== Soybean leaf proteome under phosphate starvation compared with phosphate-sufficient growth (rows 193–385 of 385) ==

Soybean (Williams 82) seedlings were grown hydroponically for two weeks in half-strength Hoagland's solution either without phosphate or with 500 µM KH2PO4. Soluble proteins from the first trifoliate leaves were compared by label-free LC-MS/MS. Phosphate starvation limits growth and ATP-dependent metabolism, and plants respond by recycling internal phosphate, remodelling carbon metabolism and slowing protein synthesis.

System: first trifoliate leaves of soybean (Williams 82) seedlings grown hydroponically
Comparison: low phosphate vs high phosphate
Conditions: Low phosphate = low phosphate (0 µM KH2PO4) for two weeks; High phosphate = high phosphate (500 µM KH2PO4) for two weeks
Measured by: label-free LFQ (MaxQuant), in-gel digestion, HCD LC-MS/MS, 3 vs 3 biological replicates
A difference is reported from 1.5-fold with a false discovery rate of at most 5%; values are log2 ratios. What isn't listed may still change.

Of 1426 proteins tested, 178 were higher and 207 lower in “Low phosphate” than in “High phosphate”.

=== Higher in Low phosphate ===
CYP2 (Peptidyl-prolyl cis-trans isomerase 2); +1.0, 3/3 agree
H4 (G.max mRNA from stress-induced gene (H4)); +1.0, 3/3 agree
G0T435 (Purple acid phosphatase); +1.0, 3/3 agree
ANNEXIN (Annexin); +1.0, 3/3 agree
GLYMA_13G336200 (Triosephosphate isomerase); +1.0, 3/3 agree
GSTL3 (Lambda class glutathione S-transferase); +1.0, 3/3 agree
LOC100783902 (Glyceraldehyde-3-phosphate dehydrogenase); +0.9, 3/3 agree
LOX1.5 (Linoleate 9S-lipoxygenase-4); +0.9, 3/3 agree
GLYMA_09G010000 (Fumarylacetoacetase); +0.9, 3/3 agree
Gmppc2 (Phosphoenolpyruvate carboxylase); +0.9, 3/3 agree
GLYMA_15G026500 (Lipoxygenase); +0.9, 3/3 agree
I1LSB5 (Ketol-acid reductoisomerase, chloroplastic); +0.9, 3/3 agree
GLYMA_17G254200 (Thioredoxin); +0.9, 3/3 agree
I1J4J6 (Malic enzyme); +0.9, 3/3 agree
GSTU30 (glutathione transferase); +0.9, 3/3 agree
LOX1.4 (Seed linoleate 9S-lipoxygenase); +0.9, 3/3 agree
LOC100306409 (Bifunctional inhibitor/plant lipid transfer protein/seed storage helical domain-containing protein); +0.9, 3/3 agree
LOC100794734 (2,3-bisphosphoglycerate-independent phosphoglycerate mutase); +0.8, 3/3 agree
LOC100810190 (Protoporphyrinogen oxidase); +0.8, 3/3 agree
GLYMA_14G038200 (Cysteine proteinase inhibitor); +0.8, 3/3 agree
A0A0R0FM59 (Glucose-6-phosphate 1-dehydrogenase); +0.8, 3/3 agree
I1KYX0 (Uncharacterized protein); +0.8, 3/3 agree
LOC100815146 (Glycosyltransferase); +0.8, 3/3 agree
PR1-7 (Pathosis-related protein 1); +0.8, 2/2 agree
I1KJS3 (Phosphofructokinase domain-containing protein); +0.8, 3/3 agree
CYP93E1 (Beta-amyrin 24-hydroxylase); +0.8, 3/3 agree
LOC100806895 (Plastid lipid-associated protein/fibrillin conserved domain-containing protein); +0.8, 3/3 agree
LOC100783173 (malate dehydrogenase); +0.8, 3/3 agree
LOC100306181 (Uncharacterized protein); +0.8, 3/3 agree
GLYMA_02G215700 (Metalloendoproteinase 1); +0.8, 3/3 agree
C6TFJ4 (Outer envelope pore protein 16, chloroplastic); +0.8, 3/3 agree
GLYMA_13G347800 (Lipoxygenase); +0.8, 3/3 agree
GLYMA_13G183200 (Tyrosinase copper-binding domain-containing protein); +0.8, 3/3 agree
A0A0R0G3Y8 (4-hydroxy-4-methyl-2-oxoglutarate aldolase); +0.8, 3/3 agree
LOC100805393 (magnesium-protoporphyrin IX monomethyl ester (oxidative) cyclase); +0.8, 3/3 agree
C6T8F0 (Glutamine synthetase); +0.8, 3/3 agree
Q42806 (Pyruvate kinase, cytosolic isozyme); +0.8, 3/3 agree
GAPC1 (Glyceraldehyde-3-phosphate dehydrogenase); +0.8, 3/3 agree
GmIF7MaT (Malonyl-CoA:isoflavone 7-O-glucoside-6-O-malonyltransferase); +0.8, 3/3 agree
A0A0R0I5F6 (RCK N-terminal domain-containing protein); +0.8, 3/3 agree
LOC100807355 (Photosystem II 22 kDa protein, chloroplastic); +0.8, 3/3 agree
I1M1I0 (ABC-type xenobiotic transporter); +0.8, 3/3 agree
AKR1 (Probable aldo-keto reductase 1); +0.8, 3/3 agree
GLYMA_02G019600 (Uncharacterized protein); +0.7, 3/3 agree
GLYMA_11G035200 (Acyl-coenzyme A oxidase); +0.7, 3/3 agree
LOC100791274 (Enoyl reductase (ER) domain-containing protein); +0.7, 3/3 agree
K7LI85 (Amine oxidase); +0.7, 3/3 agree
LOC100819703 (Uncharacterized protein); +0.7, 3/3 agree
LOC100783464 (NADP-dependent oxidoreductase domain-containing protein); +0.7, 3/3 agree
B0M196 (Peroxisomal ascorbate peroxidase); +0.7, 3/3 agree
GLYMA_19G177200 (glutathione transferase); +0.7, 3/3 agree
GLYMA_18G055300 (Peroxidase); +0.7, 3/3 agree
I1KB94 (Alpha-galactosidase); +0.7, 3/3 agree
CHLI (Magnesium-chelatase subunit ChlI, chloroplastic); +0.7, 3/3 agree
LOC100793519 (Rubisco accumulation factor 1 C-terminal domain-containing protein); +0.7, 3/3 agree
GmSGT2 (Soyasapogenol B glucuronide galactosyltransferase); +0.7, 3/3 agree
I1JSG1 (Nucleoside phosphorylase domain-containing protein); +0.7, 3/3 agree
I1LH06 (SUF system FeS cluster assembly SufBD core domain-containing protein); +0.7, 3/3 agree
GLYMA_09G151900 (Embryo-specific protein ATS3B); +0.7, 3/3 agree
A0A0R0IV62 (Clp R domain-containing protein); +0.7, 3/3 agree
GLYMA_14G067000 (Ribulose bisphosphate carboxylase/oxygenase activase, chloroplastic); +0.7, 3/3 agree
I1MB40 (ABC1 atypical kinase-like domain-containing protein); +0.7, 2/2 agree
I1NDM7 ([fructose-bisphosphate aldolase]-lysine N-methyltransferase); +0.7, 2/2 agree
LOC100799603 (ATP synthase subunit delta', mitochondrial); +0.7, 2/2 agree
CHI1A/CHI1 (Chalcone--flavanone isomerase 1A); +0.7, 3/3 agree
C6SWD5 (Glutaredoxin domain-containing protein); +0.7, 3/3 agree
GLYMA_10G090500 (Methyltransferase); +0.7, 3/3 agree
HEMB (Delta-aminolevulinic acid dehydratase, chloroplastic); +0.6, 3/3 agree
K7LNG5 (Isoflavone reductase); +0.6, 3/3 agree
LOC100806646 (Alpha-1,4 glucan phosphorylase); +0.6, 3/3 agree
Cyp1 (Peptidyl-prolyl cis-trans isomerase 1); +0.6, 3/3 agree
GLYMA_08G061200 (NAD(P)H dehydrogenase (quinone)); +0.6, 2/2 agree
C6T049 (WBb98N11.9 protein); +0.6, 3/3 agree
LOC100817017 (Magnesium-protoporphyrin IX methyltransferase C-terminal domain-containing protein); +0.6, 3/3 agree
C6SWI9 (Photosystem I reaction center subunit VI); +0.6, 3/3 agree
I1JQY5 (Pectin acetylesterase); +0.6, 3/3 agree
GLYMA_03G176400 (ATP phosphoribosyltransferase); +0.6, 3/3 agree
GLYMA_13G169000 (Uncharacterized protein); +0.6, 2/2 agree
LOC100816053 (Glycosyltransferase); +0.6, 3/3 agree
LOC100818572 (phosphoribosylformylglycinamidine synthase); +0.6, 3/3 agree
CYN (Cyanate hydratase); +0.6, 3/3 agree
K7MDW5 (RNA helicase); +0.6, 3/3 agree
I1L4F4 (Fe-S cluster assembly factor HCF101, chloroplastic); +0.6, 2/2 agree
CAT1 (Catalase-1/2); +0.6, 3/3 agree
I1KZJ1 (Uncharacterized protein); +0.6, 3/3 agree

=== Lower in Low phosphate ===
LOC100798971 (Monocopper oxidase-like protein SKU5); -1.0, 3/3 agree
LOC100804285 (Elongation factor Ts, mitochondrial); -1.0, 3/3 agree
LOC100816874 (40S ribosomal protein S16); -1.0, 3/3 agree
I1NAH4 (Large ribosomal subunit protein eL24); -1.0, 3/3 agree
LOC100812847 (Small ribosomal subunit protein bS1c); -1.0, 3/3 agree
GLYMA_11G192500 (Large ribosomal subunit protein bL9c); -1.0, 3/3 agree
GLYMA_15G267100 (40S ribosomal protein SA); -1.0, 2/2 agree
GLYMA_06G109300 (30S ribosomal protein S13, chloroplastic); -0.9, 3/3 agree
rps7-A (Small ribosomal subunit protein uS7cz/uS7cy); -0.9, 3/3 agree
GLYMA_14G061500 (Uncharacterized protein); -0.9, 3/3 agree
O22518 (Small ribosomal subunit protein uS2); -0.9, 3/3 agree
A0A0R0IL89 (Alpha-galactosidase); -0.9, 2/2 agree
LOC100802398 (Peptidase metallopeptidase domain-containing protein); -0.9, 3/3 agree
GLYMA_17G127100 (26S proteasome regulatory subunit RPN7); -0.9, 3/3 agree
I1L2C2 (Transmembrane 9 superfamily member); -0.9, 2/2 agree
I1KVL0 (40S ribosomal protein S12); -0.9, 3/3 agree
I1JFW7 (Small ribosomal subunit protein uS7 domain-containing protein); -0.9, 3/3 agree
LOC100788630 (Peptidase A1 domain-containing protein); -0.9, 3/3 agree
GLYMA_13G237800 (40S ribosomal protein S6); -0.9, 3/3 agree
GLYMA_19G261800 (AAA+ ATPase domain-containing protein); -0.9, 3/3 agree
GLYMA_12G084100 (NAD-dependent epimerase/dehydratase domain-containing protein); -0.9, 3/3 agree
GLYMA_20G168100 (60S ribosomal protein L3); -0.9, 3/3 agree
LOC100779764 (Large ribosomal subunit protein uL4 C-terminal domain-containing protein); -0.9, 3/3 agree
GLYMA_04G222400 (Chalcone-flavonone isomerase family protein); -0.9, 2/2 agree
LOC100818917 (Non-specific lipid-transfer protein); -0.9, 3/3 agree
C6TLV6 (40S ribosomal protein S3a); -0.9, 3/3 agree
C6SV94 (40S ribosomal protein S14); -0.9, 3/3 agree
LOC100801677 (Short-chain dehydrogenase/reductase); -0.9, 3/3 agree
GLYMA_05G152000 (Adenosylhomocysteinase); -0.9, 3/3 agree
A0A0R4J2Q7 (Uncharacterized protein); -0.9, 3/3 agree
C6TFG0 (Uncharacterized protein); -0.9, 3/3 agree
C6SX86 (Large ribosomal subunit protein uL15/eL18 domain-containing protein); -0.9, 3/3 agree
LOC100784561 (Peptidase A1 domain-containing protein); -0.9, 3/3 agree
I1KFE9 (Uncharacterized protein); -0.9, 2/2 agree
GLYMA_08G042300 (40S ribosomal protein S15); -0.8, 3/3 agree
LOC100812294 (Glutamine cyclotransferase); -0.8, 3/3 agree
I1M3C1 (Large ribosomal subunit protein uL18 C-terminal eukaryotes domain-containing protein); -0.8, 3/3 agree
GLYMA_08G211700 (Phospholipase D); -0.8, 3/3 agree
C6SW56 (60S ribosomal protein L35); -0.8, 3/3 agree
I1L8R1 (Large ribosomal subunit protein uL4 C-terminal domain-containing protein); -0.8, 3/3 agree
GLYMA_02G160500 (HMA domain-containing protein); -0.8, 2/2 agree
MIPS4 (Myo-inositol-1-phosphate synthase); -0.8, 2/2 agree
GLYMA_18G057900 (NAD-dependent epimerase/dehydratase domain-containing protein); -0.8, 3/3 agree
GLYMA_15G271200 (Small ribosomal subunit protein cS22); -0.8, 2/2 agree
LOC100776765 (DUF642 domain-containing protein); -0.8, 3/3 agree
LOC100808526 (alpha-D-xyloside xylohydrolase); -0.8, 3/3 agree
LOC100816354 (AAA+ ATPase domain-containing protein); -0.8, 2/2 agree
GLYMA_07G162900 (Allene oxide synthase, chloroplastic-like); -0.8, 2/2 agree
C6SYZ8 (Ribosomal protein L13a); -0.8, 3/3 agree
I1KW78 (Cytochrome P450 monooxygenase); -0.8, 3/3 agree
CYP24 (Peptidyl-prolyl cis-trans isomerase); -0.8, 3/3 agree
LOC100785429 (Elongation factor 1-alpha); -0.8, 3/3 agree
I1KSL6 (T-complex protein 1 subunit alpha); -0.8, 3/3 agree
I1KWA0 (CRAL-TRIO domain-containing protein); -0.8, 2/2 agree
GLYMA_08G015300 (Aquaporin PIP1-6); -0.8, 3/3 agree
GLYMA_04G020300 (Plastocyanin); -0.8, 3/3 agree
GRP (Glycine-rich RNA-binding protein); -0.7, 2/2 agree
A0A0R0I0B9 (KH type-2 domain-containing protein); -0.7, 3/3 agree
GLYMA_03G215300 (Large ribosomal subunit protein uL15/eL18 domain-containing protein); -0.7, 3/3 agree
C6TAN4 (protein-synthesizing GTPase); -0.7, 2/2 agree
LOC100816763 (proline--tRNA ligase); -0.7, 3/3 agree
A0A0R4J3C9 (Serine hydroxymethyltransferase); -0.7, 3/3 agree
I1NBF8 (ADP-ribosylation factor); -0.7, 3/3 agree
LOC100786435 (Pyruvate, phosphate dikinase); -0.7, 3/3 agree
GLYMA_14G064500 (Cucumisin); -0.7, 3/3 agree
GLYMA_11G105900 (CSD domain-containing protein); -0.7, 2/2 agree
GLYMA_10G184900 (Ureidoglycolate hydrolase); -0.7, 3/3 agree
LOC100800029 (Plastid lipid-associated protein/fibrillin conserved domain-containing protein); -0.7, 3/3 agree
A0A0R0H8B1 (FAS1 domain-containing protein); -0.7, 3/3 agree
GLYMA_07G219500 (40S ribosomal protein S17); -0.7, 3/3 agree
LOC100802859 (Plasma membrane ATPase); -0.7, 3/3 agree
I1LK73 (50S ribosomal protein L23, chloroplastic); -0.7, 3/3 agree
GLYMA_14G078100 (Small ribosomal subunit protein uS9c); -0.7, 3/3 agree
I1JRV3 (VDE lipocalin domain-containing protein); -0.7, 3/3 agree
GLYMA_11G021700 (Plectin/eS10 N-terminal domain-containing protein); -0.7, 3/3 agree
LOC100306646 (40S ribosomal protein S18); -0.7, 3/3 agree
A0A0R4J5K4 (40S ribosomal protein S4); -0.7, 3/3 agree
LOC100790439 (RRM domain-containing protein); -0.7, 3/3 agree
rps15 (Small ribosomal subunit protein uS15c); -0.7, 3/3 agree
GLYMA_03G234600 (Large ribosomal subunit protein uL15/eL18 domain-containing protein); -0.7, 2/2 agree
C6SVB8 (40S ribosomal protein S24); -0.7, 3/3 agree
LOC100499708 (Plastocyanin); -0.7, 3/3 agree
I1LQ58 (Dolichyl-diphosphooligosaccharide--protein glycosyltransferase 48 kDa subunit); -0.7, 3/3 agree
LOC100804035 (Clp R domain-containing protein); -0.7, 3/3 agree
I1M6M4 (peptidylprolyl isomerase); -0.7, 3/3 agree
GLYMA_01G225200 (Long-chain-fatty-acid--CoA ligase); -0.6, 3/3 agree
LOC100784434 (Phospholipase D); -0.6, 2/2 agree
GLYMA_09G258000 (Cysteine synthase); -0.6, 3/3 agree
GLYMA_15G102600 (30S ribosomal protein S8, chloroplastic); -0.6, 3/3 agree
I1J992 (CBS domain-containing protein); -0.6, 3/3 agree
LOC732565 (alanine--glyoxylate transaminase); -0.6, 3/3 agree
LOC100527579 (Ubiquitin-like domain-containing protein); -0.6, 3/3 agree
GLYMA_10G067500 (monodehydroascorbate reductase (NADH)); -0.6, 3/3 agree
LOC100805960 (Elongation factor Tu); -0.6, 3/3 agree
FG2 (UDP-glycosyltransferase 79A6); -0.6, 3/3 agree
K7LMK6 (Long-chain-fatty-acid--CoA ligase); -0.6, 2/2 agree
C6TFK7 (Mitochondrial carnitine/acylcarnitine carrier-like protein); -0.6, 3/3 agree
LOC100527647 (40S ribosomal protein S19); -0.6, 3/3 agree
LOC100796543 (RRM domain-containing protein); -0.6, 3/3 agree
I1K4L3 (inositol-3-phosphate synthase); -0.6, 3/3 agree
LOC100799605 (FAS1 domain-containing protein); -0.6, 3/3 agree
I1KHL5 (Chlorophyll a-b binding protein, chloroplastic); -0.6, 3/3 agree
I1JE09 (40S ribosomal protein S16); -0.6, 3/3 agree
K7K5S3 (Large ribosomal subunit protein eL14 domain-containing protein); -0.6, 3/3 agree
I1JYG6 (NAC-A/B domain-containing protein); -0.6, 2/2 agree
I1MMF4 (Plastidal glycolate/glycerate translocator 1, chloroplastic); -0.6, 3/3 agree
LOC100813636 (Ferredoxin); -0.6, 3/3 agree
C6TE07 (AAA+ ATPase domain-containing protein); -0.6, 2/2 agree